**Rattus norvegicus Leucine-rich repeat-containing protein 73 (Lrrc73)**

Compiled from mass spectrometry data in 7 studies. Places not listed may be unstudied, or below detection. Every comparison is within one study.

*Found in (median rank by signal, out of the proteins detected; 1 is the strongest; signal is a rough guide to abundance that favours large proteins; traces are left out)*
  visual cortex | no. 1300 of 1900 (1 study)
  cerebral cortex | no. 2000 of 3900 (1 study)
  hippocampus | no. 3000 of 8000 (3 studies, 2000 to 4300)
  frontal cortex | no. 3600 of 5800 (2 studies, 2900 to 4200)